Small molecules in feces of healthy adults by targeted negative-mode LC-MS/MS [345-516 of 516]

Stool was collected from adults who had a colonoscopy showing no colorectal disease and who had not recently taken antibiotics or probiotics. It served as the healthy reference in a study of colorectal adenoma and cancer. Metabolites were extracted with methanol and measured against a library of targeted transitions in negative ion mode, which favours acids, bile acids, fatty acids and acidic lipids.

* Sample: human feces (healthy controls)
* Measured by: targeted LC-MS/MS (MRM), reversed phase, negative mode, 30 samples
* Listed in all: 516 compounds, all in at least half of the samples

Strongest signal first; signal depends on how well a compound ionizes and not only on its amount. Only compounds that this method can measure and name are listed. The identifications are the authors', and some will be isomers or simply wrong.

* FA 21:1
* Mannitol
* PG 17:1_18:1
* PE O-16:1_16:0
* FA 27:0
* 3-(2-Naphthyl)-alanine
* Valyl-Threonine
* Aspartyl-Phenylalanine
* Glycerol galactoside
* 4-Toluenesulfonic acid
* 2-Deoxyribose 5-phosphate
* PI 18:1_18:1
* Asn-Asp
* Homogentisic acid
* Valyl-Prolyl-Leucine  found in 23 of 30
* cis-Aconitic acid
* N-Acetylglycine
* Galactitol
* FA 21:2
* Histidyl-Alanine
* LPS 22:6
* PE O-16:2_16:1
* Deoxyribose 5-phosphate
* LPE 0:0/20:3 or LPE 20:3
* 13-OxoODE
* FA 20:5
* PE 14:0_18:1
* Phenylacetylglycine or N-(2-Methylbenzoyl)glycine
* LPG 20:0
* PG 18:2_18:3
* 2,6-Di-tert-butyl-4-(hydroxymethyl)phenol
* 1-Methyladenine
* Xylitol
* LNAPE 18:1/N-18:2
* FA 32:0
* PE 18:1_16:1
* Glycodeoxycholic acid
* 4,4'-Dihydroxybenzophenone
* PC 18:1_18:1
* Trp-Glu
* FAHFA 8:0/10:0
* PE 18:1_18:2
* PI 16:0_18:1
* 2,5-Dihydroxybenzaldehyde
* Pyrrole-2-carboxylic acid
* Glycyl-Phenylalanine
* LPA 16:0
* PC 14:1_18:2
* FA 29:0
* LPS 22:0
* Hydroxypyruvic acid
* LPS 20:0
* FA 32:1
* cyclo(Glu-Glu)
* PE O-16:1_18:1
* Aspartyl-Glycine
* Malic acid
* Cyclic GMP
* Tyrosyl-Tryptophan
* TXB3
* 9-OxoODE
* Indole-3-ethanol
* PS 18:1_20:0
* 5-Nitrobenzimidazole
* Glucose 1,6-bisphosphate
* Hydroxypiperazic acid
* 23-Nordeoxycholic acid  found in 24 of 30
* 4-Methylhippuric acid  found in 23 of 30
* N-Acetylserine
* Pyroglutamic acid
* Daidzein
* Erythrulose
* Gemfibrozil
* SDMA  found in 27 of 30
* 13-HOTrE
* Phenylalanyl-Alanyl-Alanine
* PA 16:1_18:2
* 4-Methoxycinnamic acid
* Glycohyodeoxycholic acid
* Homovanillic acid  found in 21 of 30
* 4-Hydroxyhippuric acid
* PA 18:1_22:6
* Coproporphyrin III
* Salicyluric acid or 6-Hydroxy-3-succinoylpyridine  found in 15 of 30
* Tetradecylphosphonic acid
* Allysine
* Threitol
* 1-Pyrroline-4-hydroxy-2-carboxylic acid
* LPE 20:4
* LPG 16:1
* PC 18:0_18:1
* PE 18:3_16:0
* Sorbitol 6-phosphate
* PC 18:0_18:2
* Dodecanedioic acid
* LPA 18:1  found in 29 of 30
* Threonyl-Tryptophan
* Propylparaben
* 4-Hydroxybenzyl alcohol
* PI 18:2_16:0
* LPA 16:3
* PE O-18:1_18:1
* 6beta-Hydroxytestosterone
* Pyridoxal 5'-phosphate
* Multifidol
* Carbamoylaspartic acid
* PE 17:1_18:1
* PGF2a
* LPI 15:0
* PC 18:1_18:2
* PE 16:0_20:4
* 5-HETrE or 8-HETrE or 15-HETrE
* LPS 24:0
* TXB2
* PE 18:2_14:0
* PC 18:2_18:2
* PE 16:0_18:0
* PE O-18:1_18:2
* 9-HETE or 5-HETE
* LPG 19:0
* PE 18:2_18:2
* Resolvin E1
* 4-HDHA
* PI 18:0_18:2
* PE O-16:1_20:4
* PI 17:1_18:1
* LPA 18:4
* PE 18:1_18:0
* 12-HETE
* 3-(Pyrimidin-2-yl)propionic acid
* PE 16:1_14:0  found in 29 of 30
* PE 16:1_16:1
* 15-HETE
* PC 16:0_16:2
* Lipoxin A4
* PE O-18:2_18:1
* FA 34:0
* 3-(4-Hydroxyphenyl)-1-propanol  found in 25 of 30
* LPA 18:0
* PS 16:0_18:1
* PI 18:1_22:3
* LPG 20:2
* PE O-18:1_20:4
* Hexanoylglycine  found in 29 of 30
* 15-OxoETE or 12-OxoETE
* LPG 18:3
* LPA 18:2
* 11-HEDE or 15-HEDE
* PC 16:0_16:1
* PC 16:0_20:4
* LPI 17:0
* PG 18:2_22:6
* LPI 18:1
* LPS 22:1  found in 27 of 30
* PE O-20:1_18:1
* PE O-18:2_20:4
* PC 16:0_20:3
* N-Arachidonoyl glycine  found in 20 of 30
* PA 16:0_20:4
* 11,12-EET
* PE 16:0_22:5  found in 28 of 30
* CerP 18:1;O2/12:0
* N-Arachidonoyl alanine
* PE O-16:1_22:6  found in 28 of 30
* 14-HDHA
* Glycolithocholic acid
* PE O-22:1_18:1
* PC 16:0_26:0
* Protoporphyrin IX  found in 15 of 30
* LPI 19:0
* PE O-24:2_18:1
* PE O-24:1_18:2